**Adiponectin, C1Q and collagen domain containing (ADIPOQ), Sus scrofa [A0A287AHI7]**

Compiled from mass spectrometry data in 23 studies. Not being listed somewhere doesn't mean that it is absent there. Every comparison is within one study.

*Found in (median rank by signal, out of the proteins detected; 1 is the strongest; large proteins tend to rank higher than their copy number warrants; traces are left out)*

blood plasma — no. 62 of 1000 (1 study)
breast — no. 150 of 2200 (1 study)
fermented sausage (Sus scrofa with Lactococcus lactis) — no. 170 of 1900 (1 study)
blood serum — no. 71 of 320 (1 study)
heart — no. 190 of 2400 (1 study)
heart left ventricle — no. 310 of 2400 (2 studies, 200 to 420)
longissimus dorsi muscle — no. 470 of 5100 (1 study)
artery — no. 390 of 2100 (1 study)
skeletal muscle — no. 470 of 3000 (1 study)
lung — no. 680 of 4600 (1 study)
heart — no. 440 of 1400 (1 study)
cerebrospinal fluid — no. 370 of 740 (1 study)
lung upper lobe — no. 740 of 2900 (1 study)
lung — no. 930 of 4200 (2 studies, 550 to 1300)
lung lower lobe — no. 810 of 3200 (1 study)
vocal fold — no. 680 of 1600 (1 study)
pituitary gland — no. 1700 of 6400 (1 study)
small intestine submucosa — no. 880 of 1300 (1 study)
pancreas — no. 2600 of 6500 (2 studies, 1600 to 3600)
endometrium — no. 2300 of 5100 (1 study)
liver — no. 3100 of 5600 (1 study)

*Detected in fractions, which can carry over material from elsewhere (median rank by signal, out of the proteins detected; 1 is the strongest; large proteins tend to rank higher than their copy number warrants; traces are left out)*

blood plasma, depleted of abundant proteins — no. 62 of 1100 (1 study)
breast, decellularized extracellular matrix — no. 98 of 1300 (1 study)
blood serum, depleted of abundant proteins — no. 63 of 390 (1 study)